VPS3, Vacuolar protein sorting-associated protein 3 in Saccharomyces cerevisiae

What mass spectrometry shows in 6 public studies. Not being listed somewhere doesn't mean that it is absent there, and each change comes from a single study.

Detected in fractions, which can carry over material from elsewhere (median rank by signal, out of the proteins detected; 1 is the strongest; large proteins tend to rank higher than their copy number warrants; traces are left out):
cultured cells, vacuoles  rank 270 of 1200 (2 studies, 260 to 280)

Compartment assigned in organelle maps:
endosome (UniProt gives cytoplasm)  yeast cells

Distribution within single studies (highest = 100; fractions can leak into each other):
fractions of cultured cells: ER membranes, Rtn1 immunoisolation 100, crude membranes 68, carbonate-washed membranes 62, whole 43

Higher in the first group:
nitrogen limitation (C/N 30) vs carbon limitation — Saccharomyces cerevisiae chemostat cultures at dilution rate 0.2 per hour — 1.4× (n=2)
nitrogen limitation (C/N 50) vs carbon limitation — Saccharomyces cerevisiae chemostat cultures at dilution rate 0.2 per hour — 1.5× (n=2)
42 °C for 30 min vs 25 °C, control strain — Saccharomyces cerevisiae anchor-away strain cells — quantified only in Control 42C (n=3)